Bile acids in intestinal contents of male mice treated with vancomycin versus untreated mice

Male mice were treated with vancomycin, an antibiotic active against Gram-positive bacteria, and their intestinal luminal contents were profiled by targeted bile acid mass spectrometry against untreated controls. Many Gram-positive gut anaerobes deconjugate bile acids, and a few clostridial species carry out 7-dehydroxylation, which turns cholic acid into deoxycholic acid. The work aimed to link these bile acid changes to Clostridioides difficile spore germination.

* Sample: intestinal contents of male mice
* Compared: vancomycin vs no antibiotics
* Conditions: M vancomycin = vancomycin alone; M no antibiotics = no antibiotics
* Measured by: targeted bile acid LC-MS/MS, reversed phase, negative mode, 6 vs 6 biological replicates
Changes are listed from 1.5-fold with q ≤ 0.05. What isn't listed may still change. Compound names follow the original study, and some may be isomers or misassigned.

Of 26 compounds compared, none was higher and 6 lower in “M vancomycin” than in “M no antibiotics”.

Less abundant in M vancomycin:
Deoxycholic acid: 3000-fold, 6/6 agree; Glycodeoxycholic acid: 72-fold, 3/3 agree; Taurodeoxycholic acid: 44-fold, 6/6 agree; Ursodeoxycholic acid: 35-fold, 6/6 agree; Hyodeoxycholic acid: 27-fold, 6/6 agree; Omega-muricholic acid: 17-fold, 6/6 agree.

The compounds that fall are bacterially derived secondary bile acids: deoxycholic acid and its glycine and taurine conjugates, ursodeoxycholic, hyodeoxycholic and omega-muricholic acids. This is consistent with vancomycin removing the Gram-positive anaerobes that carry out these conversions.